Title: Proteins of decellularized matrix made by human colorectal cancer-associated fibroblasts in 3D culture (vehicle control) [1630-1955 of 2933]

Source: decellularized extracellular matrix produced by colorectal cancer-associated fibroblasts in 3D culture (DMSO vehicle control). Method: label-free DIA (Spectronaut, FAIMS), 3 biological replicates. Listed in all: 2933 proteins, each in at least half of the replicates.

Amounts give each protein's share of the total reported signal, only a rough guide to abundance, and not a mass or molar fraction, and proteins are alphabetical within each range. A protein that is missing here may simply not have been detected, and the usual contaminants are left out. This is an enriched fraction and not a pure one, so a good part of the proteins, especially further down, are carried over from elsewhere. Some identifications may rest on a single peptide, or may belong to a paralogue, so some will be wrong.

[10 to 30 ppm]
gene,protein_name,known_location
A2ML1,Alpha-2-macroglobulin-like protein 1,secreted
AATF,Protein AATF,nucleus and nucleolus
ABHD12,Lysophosphatidylserine lipase ABHD12,endoplasmic reticulum
ABLIM1,Actin-binding LIM protein 1,cytoplasm and cytoskeleton
ACO1,Cytoplasmic aconitate hydratase,cytoplasm and cytosol
ACOT8,Acyl-coenzyme A thioesterase 8,peroxisome
ADAMTS13,A disintegrin and metalloproteinase with thrombospondin motifs 13,secreted
ADD1,Alpha-adducin,cytoplasm and cytoskeleton
AKR1B1,Aldo-keto reductase family 1 member B1,cytoplasm
ALDH6A1,"Methylmalonate-semialdehyde/malonate-semialdehyde dehydrogenase [acylating], mitochondrial",mitochondrion
ALDH7A1,Alpha-aminoadipic semialdehyde dehydrogenase,cytoplasm and cytosol
ALDH9A1,4-trimethylaminobutyraldehyde dehydrogenase,cytoplasm and cytosol
AP1M1,AP-1 complex subunit mu-1,Golgi and cytoplasmic vesicle
AP2A1,AP-2 complex subunit alpha-1,cell membrane and membrane
APOBEC3C,DNA dC->dU-editing enzyme APOBEC-3C,nucleus and cytoplasm
ARHGEF40,Rho guanine nucleotide exchange factor 40,cytoplasm
ARL8B,ADP-ribosylation factor-like protein 8B,late endosome membrane and lysosome
ARMCX1,Armadillo repeat-containing X-linked protein 1,mitochondrion
ATP6V0A2,V-type proton ATPase 116 kDa subunit a 2,cell membrane and endosome membrane
ATXN2L,Ataxin-2-like protein,membrane and cytoplasm
AUP1,Lipid droplet-regulating VLDL assembly factor AUP1,endoplasmic reticulum and lipid droplet
B4GALT7,"Beta-1,4-galactosyltransferase 7",Golgi
BAD,Bcl2-associated agonist of cell death,mitochondrion and cytoplasm
BAZ2A,Bromodomain adjacent to zinc finger domain protein 2A,nucleus and nucleolus
BCKDHA,"2-oxoisovalerate dehydrogenase subunit alpha, mitochondrial",mitochondrion
BDNF,Neurotrophic factor BDNF precursor form,secreted
C11orf54,Ester hydrolase C11orf54,nucleus and cytoplasm
C8orf82,UPF0598 protein C8orf82,
CALHM5,Calcium homeostasis modulator protein 5,membrane
CALU,Calumenin,endoplasmic reticulum and Golgi
CAND1,Cullin-associated NEDD8-dissociated protein 1,cytoplasm and nucleus
CBX8,Chromobox protein homolog 8,nucleus
CCDC127,Coiled-coil domain-containing protein 127,
CCDC80,Coiled-coil domain-containing protein 80,secreted and extracellular space
CCZ1B/CCZ1,Vacuolar fusion protein CCZ1 homolog B,lysosome
CD47,Leukocyte surface antigen CD47,cell membrane
CD63,CD63 antigen,cell membrane and lysosome
CDC42,Cell division control protein 42 homolog,cell membrane and cytoplasm
CDK4,Cyclin-dependent kinase 4,cytoplasm and nucleus
CDS2,Phosphatidate cytidylyltransferase 2,endoplasmic reticulum
CEBPZ,CCAAT/enhancer-binding protein zeta,nucleus
CEP135,Centrosomal protein of 135 kDa,cytoplasm and cytoskeleton
CEP250,Centrosome-associated protein CEP250,cytoplasm and perinuclear region
CERS6,Ceramide synthase 6,endoplasmic reticulum
CFH,Complement factor H,secreted
CHERP,Calcium homeostasis endoplasmic reticulum protein,cytoplasm and perinuclear region
CHPF,Chondroitin sulfate synthase 2,Golgi and cytoplasm
CHSY1,Chondroitin sulfate synthase 1,Golgi and secreted
CILP,Cartilage intermediate layer protein 1,secreted and extracellular space
CIRBP,Cold-inducible RNA-binding protein,nucleus and nucleoplasm
CKAP5,Cytoskeleton-associated protein 5,cytoplasm and cytoskeleton
CMAS,N-acylneuraminate cytidylyltransferase,nucleus
COPG2,Coatomer subunit gamma-2,cytoplasm and cytosol
CORO1C,Coronin-1C,cell membrane and cell projection
CORO2B,Coronin-2B,cytoplasm and cytoskeleton
COX15,Heme A synthase COX15,mitochondrion
CPSF2,Cleavage and polyadenylation specificity factor subunit 2,nucleus
CRAT,Carnitine O-acetyltransferase,endoplasmic reticulum and peroxisome
CST4,Cystatin-S,secreted
CTR9,RNA polymerase-associated protein CTR9 homolog,nucleus
DAP3,Small ribosomal subunit protein mS29,mitochondrion
DCTN1,Dynactin subunit 1,cytoplasm and cytoskeleton
DDX19A/DDX19B,ATP-dependent RNA helicase DDX19A,cytoplasm and nucleus
DEK,Protein DEK,nucleus
DHX37,Probable ATP-dependent RNA helicase DHX37,nucleus and nucleolus
DIMT1,Dimethyladenosine transferase,nucleus and nucleoplasm
DNAJB1,DnaJ homolog subfamily B member 1,cytoplasm and nucleus
DOCK10,Dedicator of cytokinesis protein 10,nucleus and cytoplasm
DSTN,Destrin,
EGFR,Epidermal growth factor receptor,cell membrane and endoplasmic reticulum
EIF2D,Eukaryotic translation initiation factor 2D,cytoplasm
EIF3E,Eukaryotic translation initiation factor 3 subunit E,cytoplasm and nucleus
EIF3F,Eukaryotic translation initiation factor 3 subunit F,cytoplasm
EIF3G,Eukaryotic translation initiation factor 3 subunit G,cytoplasm and nucleus
EIF4B,Eukaryotic translation initiation factor 4B,
EIF4E2,Eukaryotic translation initiation factor 4E type 2,cytoplasm and p-body
EIF4G3,Eukaryotic translation initiation factor 4 gamma 3,
EMC7,Endoplasmic reticulum membrane protein complex subunit 7,endoplasmic reticulum
ETFB,Electron transfer flavoprotein subunit beta,mitochondrion
EXT2,Exostosin-2,Golgi and endoplasmic reticulum
FAM91A1,Protein FAM91A1,Golgi and cytoplasmic vesicle
FAP,Prolyl endopeptidase FAP,cell surface and cell membrane
FBLN5,Fibulin-5,secreted and extracellular space
FBXL15,F-box/LRR-repeat protein 15,cytoplasm
FKBP10,Peptidyl-prolyl cis-trans isomerase FKBP10,endoplasmic reticulum
GAL3ST4,Galactose-3-O-sulfotransferase 4,Golgi
GALNT1,Polypeptide N-acetylgalactosaminyltransferase 1,Golgi and secreted
GALNT12,Polypeptide N-acetylgalactosaminyltransferase 12,Golgi
GAPVD1,GTPase-activating protein and VPS9 domain-containing protein 1,membrane and endosome
GAR1,H/ACA ribonucleoprotein complex subunit 1,nucleus and nucleolus
GCDH,"Glutaryl-CoA dehydrogenase, mitochondrial",mitochondrion
GEMIN5,Gem-associated protein 5,nucleus and nucleoplasm
GET3,ATPase GET3,cytoplasm and endoplasmic reticulum
GFM2,"Ribosome-releasing factor 2, mitochondrial",mitochondrion
GFRA1,GDNF family receptor alpha-1,cell membrane and Golgi
GFUS,GDP-L-fucose synthase,
GHDC,GH3 domain-containing protein,endoplasmic reticulum and nucleus
GLYR1,Cytokine-like nuclear factor N-PAC,nucleus and chromosome
GNA12,Guanine nucleotide-binding protein subunit alpha-12,cell membrane and lateral cell membrane
GOLT1B,Vesicle transport protein GOT1B,Golgi
GSDMA,Gasdermin-A,cytoplasm and perinuclear region
GSPT1,Eukaryotic peptide chain release factor GTP-binding subunit ERF3A,
GTPBP6,Putative GTP-binding protein 6,
GYS1,"Glycogen [starch] synthase, muscle",
HABP4,Intracellular hyaluronan-binding protein 4,nucleus and cytoplasm
HADH,"Hydroxyacyl-coenzyme A dehydrogenase, mitochondrial",mitochondrion
HARS1,"Histidine--tRNA ligase, cytoplasmic",cytoplasm
HBS1L,HBS1-like protein,cytoplasm
HCFC1,Host cell factor 1,cytoplasm and nucleus
HECTD3,E3 ubiquitin-protein ligase HECTD3,cytoplasm and perinuclear region
HERC6,Probable E3 ubiquitin-protein ligase HERC6,cytoplasm and cytosol
HNRNPD,Heterogeneous nuclear ribonucleoprotein D0,nucleus and cytoplasm
HS3ST1,Heparan sulfate glucosamine 3-O-sulfotransferase 1,Golgi
HSD17B11,Estradiol 17-beta-dehydrogenase 11,endoplasmic reticulum and lipid droplet
HSD17B12,Very-long-chain 3-oxoacyl-CoA reductase,endoplasmic reticulum
HSD17B6,17-beta-hydroxysteroid dehydrogenase type 6,microsome membrane and early endosome membrane
HSPB6,Heat shock protein beta-6,cytoplasm and nucleus
HYCC1,Hyccin,cytoplasm and cytosol
INTS1,Integrator complex subunit 1,nucleus
IQSEC2,IQ motif and SEC7 domain-containing protein 2,cytoplasm
ITGA2,Integrin alpha-2,membrane
ITPRID2,Protein ITPRID2,cytoplasm
KDM2A,Lysine-specific demethylase 2A,nucleus and nucleoplasm
KIF4A/KIF4B,Chromosome-associated kinesin KIF4A,nucleus and cytoplasm
KLC2,Kinesin light chain 2,cytoplasm and cytoskeleton
KLHL22,Kelch-like protein 22,cytoplasm and cytosol
KPNA2,Importin subunit alpha-1,cytoplasm and nucleus
KRR1,KRR1 small subunit processome component homolog,nucleus and nucleolus
LAMP1,Lysosome-associated membrane glycoprotein 1,lysosome and endosome membrane
LARP4,La-related protein 4,cytoplasm and stress granule
LARP4B,La-related protein 4B,cytoplasm and cytosol
LARS2,"Leucine--tRNA ligase, mitochondrial",mitochondrion
LDHB,L-lactate dehydrogenase B chain,cytoplasm and mitochondrion
LDLR,Low-density lipoprotein receptor,cell membrane and membrane
LIG3,DNA ligase 3,mitochondrion and nucleus
LSAMP,Limbic system-associated membrane protein,cell membrane
LSG1,Large subunit GTPase 1 homolog,cytoplasm and endoplasmic reticulum
LY96,Lymphocyte antigen 96,secreted and extracellular space
MAEA,E3 ubiquitin-protein transferase MAEA,cytoplasm and nucleus
MAK16,Protein MAK16 homolog,nucleus and nucleolus
MAN2A1,Alpha-mannosidase 2,Golgi
MAP1S,Microtubule-associated protein 1S,nucleus and cytoplasm
MAP4,Microtubule-associated protein 4,cytoplasm and cytoskeleton
MARVELD1,MARVEL domain-containing protein 1,cell membrane and cytoplasm
MAT2A,S-adenosylmethionine synthase isoform type-2,
MCM3AP,Germinal-center associated nuclear protein,nucleus and nuclear pore complex
MDH2,"Malate dehydrogenase, mitochondrial",mitochondrion
MGAT1,"Alpha-1,3-mannosyl-glycoprotein 2-beta-N-acetylglucosaminyltransferase",Golgi and cytoplasm
MICALL2,MICAL-like protein 2,cell membrane and cell junction
MIDEAS,Mitotic deacetylase-associated SANT domain protein,nucleus
MKI67,Proliferation marker protein Ki-67,chromosome and nucleus
MPST,3-mercaptopyruvate sulfurtransferase,cytoplasm and mitochondrion
MRC2,C-type mannose receptor 2,membrane
MRPL11,Large ribosomal subunit protein uL11m,mitochondrion
MRPS25,Small ribosomal subunit protein mS25,mitochondrion
MRPS26,Small ribosomal subunit protein mS26,mitochondrion
MRPS28,Small ribosomal subunit protein bS1m,mitochondrion
MRPS30,Large ribosomal subunit protein mL65,mitochondrion
MRPS9,Small ribosomal subunit protein uS9m,mitochondrion
MSH3,DNA mismatch repair protein Msh3,
MSTO1,Protein misato homolog 1,mitochondrion and cytoplasm
MTA3,Metastasis-associated protein MTA3,nucleus and cytoplasm
MTDH,Protein LYRIC,endoplasmic reticulum and nucleus
MYCBP2,E3 ubiquitin-protein ligase MYCBP2,nucleus and cell projection
MYO10,Unconventional myosin-X,cytoplasm and cytosol
NARS2,Asparaginyl-tRNA synthetase,mitochondrion
NAV1,Neuron navigator 1,cytoplasm and cytoskeleton
NCAM2,Neural cell adhesion molecule 2,cell membrane
NDUFA2,NADH dehydrogenase [ubiquinone] 1 alpha subcomplex subunit 2,mitochondrion
NDUFA6,NADH dehydrogenase [ubiquinone] 1 alpha subcomplex subunit 6,mitochondrion
NDUFA8,NADH dehydrogenase [ubiquinone] 1 alpha subcomplex subunit 8,mitochondrion
NDUFS8,"NADH dehydrogenase [ubiquinone] iron-sulfur protein 8, mitochondrial",mitochondrion
NFKB1,Nuclear factor NF-kappa-B p105 subunit,cytoplasm and nucleus
NFXL1,NF-X1-type zinc finger protein NFXL1,membrane
NIFK,MKI67 FHA domain-interacting nucleolar phosphoprotein,nucleus and nucleolus
NIPBL,Nipped-B-like protein,nucleus and chromosome
NOL9,Polynucleotide 5'-hydroxyl-kinase NOL9,nucleus and nucleolus
NOP14,Nucleolar protein 14,nucleus and nucleolus
NPC1,NPC intracellular cholesterol transporter 1,late endosome membrane and lysosome
NRP2,Neuropilin-2,membrane and secreted
NSA2,Ribosome biogenesis protein NSA2 homolog,nucleus and nucleolus
NUP133,Nuclear pore complex protein Nup133,nucleus and nuclear pore complex
NUP210,Nuclear pore membrane glycoprotein 210,nucleus and nuclear pore complex
NUP88,Nuclear pore complex protein Nup88,nucleus and nuclear pore complex
OCIAD1,OCIA domain-containing protein 1,endosome
OPA1,"Dynamin-like GTPase OPA1, mitochondrial",mitochondrion
OSBPL5,Oxysterol-binding protein-related protein 5,endoplasmic reticulum
OSBPL8,Oxysterol-binding protein-related protein 8,endoplasmic reticulum and nucleus
P3H3,Prolyl 3-hydroxylase 3,endoplasmic reticulum
P4HA1,Prolyl 4-hydroxylase subunit alpha-1,endoplasmic reticulum
PA2G4,Proliferation-associated protein 2G4,cytoplasm and nucleus
PAFAH1B3,Platelet-activating factor acetylhydrolase IB subunit alpha1,cytoplasm
PAMR1,Inactive serine protease PAMR1,secreted
PAPSS2,Bifunctional 3'-phosphoadenosine 5'-phosphosulfate synthase 2,
PARP10,Protein mono-ADP-ribosyltransferase PARP10,nucleus and nucleolus
PBRM1,Protein polybromo-1,nucleus
PBXIP1,Pre-B-cell leukemia transcription factor-interacting protein 1,cytoplasm and cytoskeleton
PCYT2,Ethanolamine-phosphate cytidylyltransferase,
PDS5B,Sister chromatid cohesion protein PDS5 homolog B,nucleus
PEX16,Peroxisomal membrane protein PEX16,peroxisome
PHIP,PH-interacting protein,nucleus
PI4KA,Phosphatidylinositol 4-kinase alpha,cytoplasm and cell membrane
PICALM,Phosphatidylinositol-binding clathrin assembly protein,cell membrane and membrane
PIGB,"GPI alpha-1,2-mannosyltransferase 3",endoplasmic reticulum
PIGO,"GPI ethanolamine phosphate transferase 3, catalytic subunit",endoplasmic reticulum
PLEKHA7,Pleckstrin homology domain-containing family A member 7,cell junction and adherens junction
PLRG1,Pleiotropic regulator 1,nucleus
PLXNB2,Plexin-B2,cell membrane
PNPT1,"Polyribonucleotide nucleotidyltransferase 1, mitochondrial",cytoplasm and mitochondrion
POP1,Ribonucleases P/MRP protein subunit POP1,nucleus and nucleolus
PPOX,Protoporphyrinogen oxidase,mitochondrion
PRCP,Lysosomal Pro-X carboxypeptidase,lysosome
PRELP,Prolargin,secreted and extracellular space
PRKAR2A,cAMP-dependent protein kinase type II-alpha regulatory subunit,cytoplasm and cell membrane
PRORP,Mitochondrial ribonuclease P catalytic subunit,mitochondrion
PSMA3,Proteasome subunit alpha type-3,cytoplasm and nucleus
PSMC3,26S proteasome regulatory subunit 6A,cytoplasm and nucleus
PSMD1,26S proteasome non-ATPase regulatory subunit 1,
PSMD11,26S proteasome non-ATPase regulatory subunit 11,nucleus and cytoplasm
PSMD13,26S proteasome non-ATPase regulatory subunit 13,
PTDSS2,Phosphatidylserine synthase 2,endoplasmic reticulum
PWP2,Periodic tryptophan protein 2 homolog,nucleus and nucleolus
PYCR2,Pyrroline-5-carboxylate reductase 2,cytoplasm and mitochondrion
QNG1,Queuosine 5'-phosphate N-glycosylase/hydrolase,
QPCTL,Glutaminyl-peptide cyclotransferase-like protein,Golgi
RAB13,Ras-related protein Rab-13,cell membrane and cytoplasmic vesicle membrane
RAB1B,Ras-related protein Rab-1B,cytoplasm and membrane
RAB8B,Ras-related protein Rab-8B,cell membrane and cytoplasmic vesicle
RABL3,Rab-like protein 3,
RBFOX2/RBFOX1,RNA binding protein fox-1 homolog 2,nucleus and cytoplasm
RBM15B,Putative RNA-binding protein 15B,nucleus and nucleoplasm
RBM19,Probable RNA-binding protein 19,nucleus and nucleolus
RCC1L,RCC1-like G exchanging factor-like protein,mitochondrion
RDH11,Retinol dehydrogenase 11,endoplasmic reticulum
REPIN1,DNA-binding protein REPIN1,nucleus and cytoplasm
RFC1,Replication factor C subunit 1,nucleus
RFC5,Replication factor C subunit 5,nucleus
RHBDD1,Rhomboid-related protein 4,endoplasmic reticulum and mitochondrion
RIC8A,Chaperone Ric-8A,cytoplasm and cell cortex
RIGI,Antiviral innate immune response receptor RIG-I,cytoplasm and cell projection
RIOX1,Ribosomal oxygenase 1,nucleus and nucleolus
RMND1,Required for meiotic nuclear division protein 1 homolog,mitochondrion
RNF170,E3 ubiquitin-protein ligase RNF170,endoplasmic reticulum
RNF40,E3 ubiquitin-protein ligase BRE1B,nucleus
RO60,RNA-binding protein RO60,cytoplasm
RPF1,Ribosome production factor 1,nucleus and nucleolus
RPL22,Large ribosomal subunit protein eL22,cytoplasm
RPL7L1,Ribosomal protein uL30-like,
RPP25L,Ribonuclease P protein subunit p25-like protein,nucleus
RPP30,Ribonuclease P protein subunit p30,nucleus and nucleolus
RPS12,Small ribosomal subunit protein eS12,cytoplasm and nucleus
RRAGB/RRAGA,Ras-related GTP-binding protein B,cytoplasm and lysosome
S100A13,Protein S100-A13,cytoplasm and secreted
SAMD9,Sterile alpha motif domain-containing protein 9,cytoplasm
SART1,U4/U6.U5 tri-snRNP-associated protein 1,nucleus
SCARB2,Lysosome membrane protein 2,lysosome
SEC24D,Protein transport protein Sec24D,cytoplasmic vesicle and copii-coated vesicle membrane
SETX,Probable helicase senataxin,nucleus and nucleoplasm
SHMT1,"Serine hydroxymethyltransferase, cytosolic",cytoplasm
SLC25A29,Mitochondrial basic amino acids transporter,mitochondrion
SLIT3,Slit homolog 3 protein,secreted
SMARCA4,SWI/SNF-related matrix-associated actin-dependent regulator of chromatin subfamily A member 4,nucleus
SMARCB1,SWI/SNF-related matrix-associated actin-dependent regulator of chromatin subfamily B member 1,nucleus
SMC4,Structural maintenance of chromosomes protein 4,nucleus and cytoplasm
SMC5,Structural maintenance of chromosomes protein 5,nucleus and chromosome
SNRPA,U1 small nuclear ribonucleoprotein A,nucleus
SNRPD2,Small nuclear ribonucleoprotein Sm D2,cytoplasm and cytosol
SPANXB1,Sperm protein associated with the nucleus on the X chromosome B1,cytoplasm and nucleus
SPANXD/SPANXC,Sperm protein associated with the nucleus on the X chromosome D,cytoplasm and nucleus
SSRP1,FACT complex subunit SSRP1,nucleus and nucleolus
STX5,Syntaxin-5,endoplasmic reticulum and Golgi
SUCLG1,"Succinate--CoA ligase [ADP/GDP-forming] subunit alpha, mitochondrial",mitochondrion
SYNJ2BP,Synaptojanin-2-binding protein,mitochondrion
TAOK2,Serine/threonine-protein kinase TAO2,cytoplasmic vesicle membrane and cytoplasm
TBC1D5,TBC1 domain family member 5,endosome membrane and cytoplasmic vesicle
TEP1,Telomerase protein component 1,nucleus and chromosome
TFRC,Transferrin receptor protein 1,cell membrane and melanosome
THRAP3,Thyroid hormone receptor-associated protein 3,nucleus and nucleoplasm
TICAM2/TMED7,TIR domain-containing adapter molecule 2,cytoplasm and Golgi
TJP1,Tight junction protein 1,cell membrane and cell junction
TJP2,Tight junction protein 2,cell junction and adherens junction
TKT,Transketolase,
TMBIM1,Protein lifeguard 3,membrane and lysosome
TMED10,Transmembrane emp24 domain-containing protein 10,endoplasmic reticulum and Golgi
TMED2,Transmembrane emp24 domain-containing protein 2,cytoplasmic vesicle membrane and cytoplasmic vesicle
TMEM11,"Transmembrane protein 11, mitochondrial",mitochondrion
TMEM176B,Transmembrane protein 176B,nucleus
TMT1A,Thiol S-methyltransferase TMT1A,lipid droplet and endoplasmic reticulum
TNS3,Tensin-3,cell junction and focal adhesion
TOR1B,Torsin-1B,endoplasmic reticulum and nucleus
TPI1,Triosephosphate isomerase,cytoplasm
TPP2,Tripeptidyl-peptidase 2,cytoplasm and nucleus
TRIM14,Tripartite motif-containing protein 14,mitochondrion and cytoplasmic vesicle
TRIM28,Transcription intermediary factor 1-beta,nucleus
TRIM4,E3 ubiquitin-protein ligase TRIM4,cytoplasm
TRIM47,E3 ubiquitin-protein ligase TRIM47,cytoplasm and nucleus
TRIM68,E3 ubiquitin-protein ligase TRIM68,cytoplasm and perinuclear region
TRMT2A,tRNA (uracil-5-)-methyltransferase homolog A,cytoplasm and cytosol
TSPYL1,Testis-specific Y-encoded-like protein 1,nucleus and nucleolus
TXLNA,Alpha-taxilin,
TXNRD1,"Thioredoxin reductase 1, cytoplasmic",cytoplasm and nucleus
U2SURP,U2 snRNP-associated SURP motif-containing protein,nucleus
UBE3C,Ubiquitin-protein ligase E3C,
UBTD1,Ubiquitin domain-containing protein 1,
UBXN6,UBX domain-containing protein 6,cytoplasm and cytosol
UCHL1,Ubiquitin carboxyl-terminal hydrolase isozyme L1,cytoplasm and endoplasmic reticulum
UGP2,UTP--glucose-1-phosphate uridylyltransferase,cytoplasm
UHRF2,E3 ubiquitin-protein ligase UHRF2,nucleus and chromosome
UMPS,Uridine 5'-monophosphate synthase,
UPF2,Regulator of nonsense transcripts 2,cytoplasm and perinuclear region
UTP18,U3 small nucleolar RNA-associated protein 18 homolog,nucleus and nucleolus
VCP,Transitional endoplasmic reticulum ATPase,cytoplasm and cytosol
VEGFB,Vascular endothelial growth factor B,secreted
VPS4B,Vacuolar protein sorting-associated protein 4B,late endosome membrane
WDR11,WD repeat-containing protein 11,cytoplasm and cytoskeleton
WDR26,WD repeat-containing protein 26,cytoplasm and nucleus
WDR75,WD repeat-containing protein 75,nucleus and nucleolus
XPR1,Solute carrier family 53 member 1,cell membrane
XRN1,5'-3' exoribonuclease 1,cytoplasm
YARS2,"Tyrosine--tRNA ligase, mitochondrial",mitochondrion
YWHAZ,14-3-3 protein zeta/delta,cytoplasm and melanosome
ZC3H11A,Zinc finger CCCH domain-containing protein 11A,nucleus
ZG16B,Pancreatic adenocarcinoma up-regulated factor,secreted and cytoplasm
ZMYM3,Zinc finger MYM-type protein 3,nucleus
ZNF512,Zinc finger protein 512,nucleus
ZSWIM8,Zinc finger SWIM domain-containing protein 8,cytoplasm and cytosol